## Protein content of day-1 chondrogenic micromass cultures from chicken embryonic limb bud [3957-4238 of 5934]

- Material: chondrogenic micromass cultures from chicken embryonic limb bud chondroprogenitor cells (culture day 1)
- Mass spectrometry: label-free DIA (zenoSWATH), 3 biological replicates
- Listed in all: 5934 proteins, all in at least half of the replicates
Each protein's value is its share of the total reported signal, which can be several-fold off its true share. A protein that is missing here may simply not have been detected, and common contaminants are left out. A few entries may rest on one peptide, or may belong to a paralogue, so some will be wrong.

rank,gene,description,share (ppm),found in
3957,GGPS1,Uncharacterized protein,21,3/3
3958,DPY19L3,Uncharacterized protein,21,2/3
3959,C13H5orf15,Keratinocyte-associated transmembrane protein 2,20,3/3
3960,RAB31,Uncharacterized protein,20,3/3
3961,LMX1A,Uncharacterized protein,20,3/3
3962,VPS18,Vacuolar protein sorting-associated protein 18 homolog,20,3/3
3963,ARL6,ADP-ribosylation factor-like protein 6,20,3/3
3964,RCJMB04_7g7,VPS33B late endosome and lysosome associated,20,3/3
3965,TFAP2A,AP-2 transcription factor,20,3/3
3966,PPFIBP2,Uncharacterized protein,20,3/3
3967,GFM2,"Ribosome-releasing factor 2, mitochondrial",20,3/3
3968,NOM1,MI domain-containing protein,20,3/3
3969,MARK2,Non-specific serine/threonine protein kinase,20,3/3
3970,FAM49A,DUF1394 domain-containing protein,20,3/3
3971,XPO6,Importin N-terminal domain-containing protein,20,3/3
3972,TRAF2,TNF receptor-associated factor,20,3/3
3973,NT5C3A,5'-nucleotidase,20,3/3
3974,HEATR5B,Uncharacterized protein,20,3/3
3975,GTF3C4,Uncharacterized protein,20,3/3
3976,RBBP6,Uncharacterized protein,20,3/3
3977,RPS6KB2,Ribosomal protein S6 kinase,20,3/3
3978,GULP1,PID domain-containing protein,20,3/3
3979,GVINP1,VLIG-type G domain-containing protein,20,3/3
3980,EPHB3,Receptor protein-tyrosine kinase,20,3/3
3981,Q91031,Cyclin-C,20,3/3
3982,ZDHHC17,Palmitoyltransferase,20,3/3
3983,PSME4,Uncharacterized protein,20,3/3
3984,CCNT2,Uncharacterized protein,20,3/3
3985,PEX5,,20,3/3
3986,I7ARS8,Beta-arrestin 1,20,3/3
3987,WAC,WW domain-containing protein,20,3/3
3988,AOX1,Aldehyde oxidase,20,3/3
3989,CYP2J22,Uncharacterized protein,20,3/3
3990,ANLN,PH domain-containing protein,20,3/3
3991,EXOC2,Exocyst complex component 2,20,3/3
3992,NFATC1,RHD domain-containing protein,20,3/3
3993,GLTSCR2,Ribosome biogenesis protein NOP53,20,3/3
3994,PRCP,Uncharacterized protein,20,3/3
3995,A0A3Q2UJ32,RFX-type winged-helix domain-containing protein,20,3/3
3996,CUTC,Copper homeostasis protein cutC homolog,20,3/3
3997,SOGA1,DUF4482 domain-containing protein,20,3/3
3998,A0A3Q2TXU7,Uncharacterized protein,20,3/3
3999,OSBPL11,Oxysterol-binding protein,20,3/3
4000,FBXO21,YccV-like domain-containing protein,20,3/3
4001,C8H1orf27,Protein odr-4 homolog,20,3/3
4002,ARL14EP,ARF7EP_C domain-containing protein,20,3/3
4003,EIF4E2,Uncharacterized protein,20,3/3
4004,YIPF5,Uncharacterized protein,20,3/3
4005,ITGB5,Integrin beta,20,3/3
4006,CDC27,Uncharacterized protein,20,3/3
4007,A0A3Q3AJD3,WH1 domain-containing protein,20,3/3
4008,GFPT2,Glutamine--fructose-6-phosphate transaminase (isomerizing),20,3/3
4009,PRKAG2,Uncharacterized protein,20,3/3
4010,SLC12A7,Uncharacterized protein,20,3/3
4011,EZH2,Histone-lysine N-methyltransferase EZH2,20,3/3
4012,MAN2C1,Alpha-mannosidase,20,3/3
4013,NUDT2,Bis(5'-nucleosyl)-tetraphosphatase [asymmetrical],20,3/3
4014,PHF3,Uncharacterized protein,20,3/3
4015,TSTD1,Uncharacterized protein,20,3/3
4016,TYW3,tRNA wybutosine-synthesizing protein 3 homolog,20,3/3
4017,RCJMB04_13f24,CHCH domain-containing protein,20,3/3
4018,CBLB,E3 ubiquitin-protein ligase CBL,20,3/3
4019,SACS,Uncharacterized protein,20,3/3
4020,A0A1D5P8W3,Glycine N-methyltransferase,20,3/3
4021,WDR47,Uncharacterized protein,20,3/3
4022,RABGAP1,Uncharacterized protein,20,3/3
4023,TMEM177,Transmembrane protein 177,20,3/3
4024,A0A1D5PEP2,R3H domain and coiled-coil containing 1,20,3/3
4025,IFI35,Uncharacterized protein,20,3/3
4026,NR2F2,COUP transcription factor 2,20,3/3
4027,RICTOR,Uncharacterized protein,20,3/3
4028,LOC424998,Uncharacterized protein,20,3/3
4029,ISCA1,"Iron-sulfur cluster assembly 1 homolog, mitochondrial",20,3/3
4030,Dsn1/Q9H410,Dsn1 protein,20,3/3
4031,TMF1,TMF_TATA_bd domain-containing protein,20,3/3
4032,GAAGSD,P-type domain-containing protein,20,3/3
4033,PIK3C3,Phosphatidylinositol 3-kinase catalytic subunit type 3,20,3/3
4034,C1H2ORF49,Ashwin,20,3/3
4035,ERLEC1,Uncharacterized protein,20,3/3
4036,GSTA3,Glutathione transferase,20,3/3
4037,CBLL1,RING-type E3 ubiquitin transferase,20,3/3
4038,HOXC12,Homeobox domain-containing protein,20,3/3
4039,ZNF143,Uncharacterized protein,20,3/3
4040,NPC2,Epididymal secretory protein E1,20,3/3
4041,PARD3B,Uncharacterized protein,20,3/3
4042,PLIN2,Perilipin,20,3/3
4043,USP12,USP domain-containing protein,19,3/3
4044,RFTN1,Raftlin,19,3/3
4045,A0A3Q3AYX3,Purkinje cell protein 4,19,3/3
4046,A0A3Q2UAZ7,LAM_G_DOMAIN domain-containing protein,19,3/3
4047,NOTCH1,Neurogenic locus notch homolog protein 1,19,3/3
4048,A0A1D5PVT6,LAM_G_DOMAIN domain-containing protein,19,3/3
4049,AMACR,Uncharacterized protein,19,3/3
4050,SRFBP1,SRF-dependent transcription regulation-associated protein,19,3/3
4051,A0A1D5PT91,Uncharacterized protein,19,3/3
4052,CAMK1D,Protein kinase domain-containing protein,19,3/3
4053,LH-2A,LIM/homeobox protein Lhx9,19,3/3
4054,TXN2,Thioredoxin domain-containing protein,19,3/3
4055,HOXD13,Homeobox protein Hox-D13,19,3/3
4056,RCJMB04_10i19,t-SNARE coiled-coil homology domain-containing protein,19,3/3
4057,LDAH,Lipid droplet-associated hydrolase,19,3/3
4058,USP36,USP domain-containing protein,19,3/3
4059,POLR3B,DNA-directed RNA polymerase subunit beta,19,3/3
4060,KDM5A,[Histone H3]-trimethyl-L-lysine(4) demethylase,19,3/3
4061,NBN,Nibrin,19,3/3
4062,F1P125,RAN binding protein 9,19,3/3
4063,Q9DEH3,Diaphanous homologue,19,3/3
4064,SNIP1,FHA domain-containing protein,19,3/3
4065,SCRN3,Uncharacterized protein,19,3/3
4066,KANSL3,Uncharacterized protein,19,3/3
4067,DNAJC25,DnaJ homolog subfamily C member 25,19,3/3
4068,ZNF609,C2H2-type domain-containing protein,19,3/3
4069,COX15,Uncharacterized protein,19,3/3
4070,SPRYD7,SPRY domain-containing protein 7,19,3/3
4071,USP6NL,Rab-GAP TBC domain-containing protein,19,3/3
4072,NID2,Uncharacterized protein,19,3/3
4073,LOC107050443,Uncharacterized protein,19,3/3
4074,R4GLF5,SAP30 like,19,3/3
4075,OTUD4,Ubiquitinyl hydrolase 1,19,3/3
4076,EGFR,Receptor protein-tyrosine kinase,19,3/3
4077,A0A0G3FDI9,Carnosine N-methyltransferase,19,3/3
4078,PEX3,Peroxisomal assembly protein PEX3,19,3/3
4079,TRIP11,GRIP domain-containing protein,19,3/3
4080,NUMA1,Uncharacterized protein,19,3/3
4081,TRMT61B,tRNA (adenine(58)-N(1))-methyltransferase,19,3/3
4082,NF2,FERM domain-containing protein,19,3/3
4083,RASA2,Uncharacterized protein,19,3/3
4084,SURF2,Uncharacterized protein,19,3/3
4085,ARHGAP12,Uncharacterized protein,19,3/3
4086,LRRC1,PDZ domain-containing protein,19,3/3
4087,A0A3Q2U0Y0,DNA-directed RNA polymerase,19,3/3
4088,SDF2,Uncharacterized protein,19,3/3
4089,ZNF592,Uncharacterized protein,19,3/3
4090,SYNPO,Uncharacterized protein,19,3/3
4091,CD81,Tetraspanin,19,3/3
4092,UXS1,UDP-glucuronate decarboxylase 1,19,3/3
4093,TMEM161A,Uncharacterized protein,19,3/3
4094,MLF2,Uncharacterized protein,19,3/3
4095,HMG20B,HMG box domain-containing protein,19,3/3
4096,HYAL2,Hyaluronidase,19,3/3
4097,TRUB1,TruB_N domain-containing protein,19,3/3
4098,LOC107050551,Protein kinase domain-containing protein,19,3/3
4099,KLHL40,BTB domain-containing protein,19,3/3
4100,RECK,Reversion-inducing cysteine-rich protein with Kazal motifs,19,3/3
4101,SYNGAP1,Uncharacterized protein,19,3/3
4102,SUFU,Suppressor of fused homolog,19,3/3
4103,HDAC3,Histone deacetylase 3,19,3/3
4104,TRIP4,ASCH domain-containing protein,19,3/3
4105,TAPT1,Transmembrane anterior posterior transformation protein 1 homolog,19,3/3
4106,TFB1M,rRNA adenine N(6)-methyltransferase,19,3/3
4107,COG2,Component of oligomeric Golgi complex 2,19,3/3
4108,A0A3Q2U552,BRCT domain-containing protein,19,3/3
4109,SNX18,Sorting nexin,19,3/3
4110,Zfp36l1,Zinc finger protein 36 C3H1 type-like 1 protein,19,3/3
4111,AP3M2,AP-3 complex subunit mu-2,19,3/3
4112,NME7,Nucleoside diphosphate kinase 7,19,3/3
4113,WDTC1,Uncharacterized protein,19,3/3
4114,MAP4K3,Mitogen-activated protein kinase kinase kinase kinase 3,19,3/3
4115,ChALK5,Receptor protein serine/threonine kinase,19,3/3
4116,TIMM10B,zf-Tim10_DDP domain-containing protein,19,3/3
4117,CSTB,Cystatin domain-containing protein,19,3/3
4118,PABPC4,Polyadenylate-binding protein,19,3/3
4119,BRAF,Serine/threonine-protein kinase B-raf,19,3/3
4120,MYH1A,Fast myosin heavy chain HCIII,19,3/3
4121,BUD13,BUD13 homolog,19,3/3
4122,DNAJB12,J domain-containing protein,19,3/3
4123,RNF214,RING-type domain-containing protein,19,3/3
4124,LACTB,Uncharacterized protein,19,3/3
4125,FAM96A,FeS_assembly_P domain-containing protein,19,3/3
4126,MUM1L1,MUM1 like 1,19,3/3
4127,PCDH11X,Uncharacterized protein,19,3/3
4128,LONP2,"Lon protease homolog 2, peroxisomal",19,3/3
4129,SERBP1,HABP4_PAI-RBP1 domain-containing protein,19,3/3
4130,NAGLU,Uncharacterized protein,19,3/3
4131,KCMF1,E3 ubiquitin-protein ligase KCMF1,19,3/3
4132,SYS1,Protein SYS1 homolog,19,3/3
4133,CCDC53,Coiled-coil domain-containing protein 53,19,3/3
4134,PPM1L,PPM-type phosphatase domain-containing protein,19,3/3
4135,SBF2,Uncharacterized protein,19,3/3
4136,RILPL1,Uncharacterized protein,19,3/3
4137,BRD2,Uncharacterized protein,19,3/3
4138,DDA1,DET1- and DDB1-associated protein 1,19,3/3
4139,SLC4A1AP,FHA domain-containing protein,19,3/3
4140,HECTD3,Uncharacterized protein,19,3/3
4141,PRKAR2B,Uncharacterized protein,19,3/3
4142,COMMD6,COMM domain-containing protein,19,3/3
4143,ERCC3,DNA excision repair protein ERCC-3,18,3/3
4144,GPATCH8,Uncharacterized protein,18,3/3
4145,Q9PSQ1,M57K=57 kDa nuclear matrix protein,18,3/3
4146,PFDN5,Uncharacterized protein,18,3/3
4147,CENPC,Uncharacterized protein,18,3/3
4148,A0A1D5PJY5,DNA-directed RNA polymerase II subunit GRINL1A,18,3/3
4149,CDK18,Protein kinase domain-containing protein,18,3/3
4150,ZMIZ1,SP-RING-type domain-containing protein,18,3/3
4151,RABGGTB,Geranylgeranyl transferase type-2 subunit beta,18,3/3
4152,A0A1D5NZ60,STAG domain-containing protein,18,3/3
4153,FARP2,Uncharacterized protein,18,3/3
4154,VASN,Uncharacterized protein,18,3/3
4155,TERF2,Telomeric repeat-binding factor 2,18,3/3
4156,ARID3A,Uncharacterized protein,18,3/3
4157,A0A1D5PNQ8,RING-type E3 ubiquitin transferase,18,3/3
4158,KIAA0196,WASH complex subunit 5,18,3/3
4159,PLEKHA1,Uncharacterized protein,18,3/3
4160,MTF2,PHD-type domain-containing protein,18,3/3
4161,A0A3Q2UBV8,Transmembrane protein 147,18,3/3
4162,RAPH1,Uncharacterized protein,18,3/3
4163,AGAP3,Uncharacterized protein,18,3/3
4164,FUCA2,Alpha-L-fucosidase,18,3/3
4165,SORBS2,Uncharacterized protein,18,3/3
4166,COL6A1,Collagen alpha-1(VI) chain,18,3/3
4167,PNPLA8,PNPLA domain-containing protein,18,3/3
4168,ARID4A,ARID domain-containing protein,18,3/3
4169,RCJMB04_18c10,RING-type E3 ubiquitin transferase,18,3/3
4170,FBXO3,ApaG domain-containing protein,18,3/3
4171,BRCC3,Lys-63-specific deubiquitinase,18,3/3
4172,TEAD3,Transcriptional enhancer factor TEF-5,18,3/3
4173,ATP6V0A2,V-type proton ATPase subunit a,18,3/3
4174,CLMP,Uncharacterized protein,18,3/3
4175,CUX1,Protein CASP,18,3/3
4176,ATRN,Uncharacterized protein,18,3/3
4177,AGO3,Protein argonaute-3,18,3/3
4178,ATAD1,AAA domain-containing protein,18,3/3
4179,CenpA,Centromere protein A,18,3/3
4180,PHF20L1,PHD finger protein 20-like protein 1,18,3/3
4181,KCNAB2,K(+) channel subunit beta-2,18,3/3
4182,BCAR1,SH3 domain-containing protein,18,3/3
4183,SRF,Serum response factor,18,3/3
4184,BAG2,BAG domain-containing protein,18,3/3
4185,NMNAT1,Nicotinamide-nucleotide adenylyltransferase,18,3/3
4186,HEMK1,Uncharacterized protein,18,3/3
4187,ANAPC2,Anaphase-promoting complex subunit 2,18,3/3
4188,UPRT,Uracil phosphoribosyltransferase homolog,18,3/3
4189,C3H1ORF198,DUF4706 domain-containing protein,18,3/3
4190,SLC35E1,TPT domain-containing protein,18,3/3
4191,IL6,Interleukin-6,18,3/3
4192,PDLIM3,PDZ and LIM domain protein 3,18,3/3
4193,NFIC,Nuclear factor 1,18,3/3
4194,ZNF362,Uncharacterized protein,18,3/3
4195,GANF,Homeobox domain-containing protein,18,3/3
4196,COPS7B,PCI domain-containing protein,18,3/3
4197,AKAP13,Uncharacterized protein,18,3/3
4198,TLK2,Protein kinase domain-containing protein,18,3/3
4199,TBX15,Uncharacterized protein,18,3/3
4200,ZFYVE16,Zinc finger FYVE domain-containing protein,18,3/3
4201,MTERF3,"Transcription termination factor 3, mitochondrial",18,3/3
4202,LMO1,Uncharacterized protein,18,3/3
4203,BMP1,Metalloendopeptidase,18,3/3
4204,CRYZL1,PKS_ER domain-containing protein,18,3/3
4205,GTF2H2,C2H2-type domain-containing protein,18,3/3
4206,SAMD4A,SAM domain-containing protein,18,3/3
4207,A0A1D5PJH1,Adaptin_N domain-containing protein,18,3/3
4208,ZC3H7B,Uncharacterized protein,18,3/3
4209,CACNB1,Calcium channel voltage-dependent subunit beta 1,18,2/3
4210,GXYLT2,Uncharacterized protein,18,3/3
4211,ABHD17B,Hyaluronoglucosaminidase,18,3/3
4212,CDK17,Protein kinase domain-containing protein,18,3/3
4213,B4GAL-T7,"Beta1,4-galactosyltransferase 7",18,3/3
4214,LRRFIP1,Uncharacterized protein,18,3/3
4215,R4GJR8,Uncharacterized protein,18,3/3
4216,CLK2,Protein kinase domain-containing protein,18,3/3
4217,PHAX,Phosphorylated adapter RNA export protein,18,3/3
4218,LIPT2,"Putative lipoyltransferase 2, mitochondrial",18,3/3
4219,CHST3,Sulfotransferase,18,3/3
4220,MTM1,Myotubularin,18,3/3
4221,C9H3orf58,PIP49_C domain-containing protein,18,3/3
4222,RCJMB04_3k20,Transporter,18,3/3
4223,SULT1E1,Sulfotransferase,18,3/3
4224,SMUG1,Uncharacterized protein,18,3/3
4225,NDUFAF1,"Complex I intermediate-associated protein 30, mitochondrial",18,3/3
4226,RAPGEF1,Uncharacterized protein,18,3/3
4227,F1NEV6,GCFC domain-containing protein,18,3/3
4228,MINPP1,"2,3-bisphosphoglycerate 3-phosphatase",18,3/3
4229,FGFR1OP,LisH domain-containing protein,18,3/3
4230,FLOT1,Flotillin,18,3/3
4231,PPIF,Peptidyl-prolyl cis-trans isomerase,18,3/3
4232,SMARCAD1,Uncharacterized protein,18,3/3
4233,TGM2,TGc domain-containing protein,18,3/3
4234,STAM,Uncharacterized protein,18,3/3
4235,CENPO,Centromere protein O,18,3/3
4236,AAK1,Protein kinase domain-containing protein,18,3/3
4237,PRADC1,PA domain-containing protein,18,3/3
4238,TRIM25,Tripartite motif containing 25,18,3/3